F-actin-capping protein subunit beta (5573894) in Aedes aegypti

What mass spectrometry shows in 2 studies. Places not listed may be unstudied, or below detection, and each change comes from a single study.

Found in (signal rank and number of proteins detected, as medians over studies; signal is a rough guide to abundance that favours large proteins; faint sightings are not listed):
- testis (Aedes aegypti with Wolbachia pipientis): rank 550 of 2400 (1 study)
- Aag-2 cells: rank 680 of 1400 (1 study)

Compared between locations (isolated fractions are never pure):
- Aedes aegypti | early embryo vs testis | quantified only in testis (n=3)